# Caenorhabditis elegans alkb-8 – ALKylated DNA repair protein AlkB homolog

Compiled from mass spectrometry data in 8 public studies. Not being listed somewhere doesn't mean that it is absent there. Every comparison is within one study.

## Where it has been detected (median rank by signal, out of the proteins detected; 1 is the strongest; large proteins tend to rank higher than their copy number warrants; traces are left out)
• young adult	#2700 of 5200 (2 studies, 2400 to 2900)
• larva	#2300 of 3300 (1 study)
• whole animal	#3400 of 5500 (2 studies, 2800 to 4000)

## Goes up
• L3 larvae (exiting dauer) vs dauer larvae, in whole daf-2(e1370) mutant Caenorhabditis elegans larvae: 33x (n=3)

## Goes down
• UV-B (60 mJ/cm2, 6 h) vs mock treatment, in whole L1 larvae of Caenorhabditis elegans (wild type N2): 1.8x (n=5)
• UV-B (60 mJ/cm2, 6 h) vs mock treatment, in whole L1 larvae of Caenorhabditis elegans lin-52(n771) mutants: 1.5x (n=5)
• tif-1A RNAi vs control RNAi at adult day 12, in whole adult Caenorhabditis elegans worms fed E. coli HT115: 3.5x (n=5)

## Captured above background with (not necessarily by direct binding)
• UV-crosslinked vs non-crosslinked oligo(dT) capture, wild type, in oligo(dT) pull-downs from young adult wild-type Caenorhabditis elegans worms: quantified only in WT crosslinked (n=2)
• UV-crosslinked vs non-crosslinked oligo(dT) capture, vhl-1(ok161) mutant, in oligo(dT) pull-downs from young adult vhl-1(ok161) mutant Caenorhabditis elegans worms: quantified only in vhl-1 crosslinked (n=2)